**At1g79270, evolutionarily conserved C-terminal region 8 in Arabidopsis thaliana**

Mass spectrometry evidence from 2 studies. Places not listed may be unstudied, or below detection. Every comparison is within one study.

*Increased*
nitrogen starvation vs control with nitrogen — Arabidopsis thaliana Col-0 plants — 3x (n=4)
nitrogen starvation vs control with nitrogen, in atg5 knockout — Arabidopsis thaliana plants — 2.7x (n=4)
nitrogen starvation vs control with nitrogen, in atg7 knockout — Arabidopsis thaliana plants — 4x (n=4)
nitrogen starvation vs control with nitrogen, in atg8 nine-gene mutant — Arabidopsis thaliana plants — 2.6x (n=4)

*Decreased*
72 h white light vs 0 h (etiolated) — whole seedlings of Arabidopsis thaliana Col-0 grown 3 days in the dark — 3.6x (n=3)
96 h white light vs 0 h (etiolated) — whole seedlings of Arabidopsis thaliana Col-0 grown 3 days in the dark — 2.9x (n=3)
carbon starvation vs control with carbon, in atg7 knockout — Arabidopsis thaliana plants — 2.1x (n=4)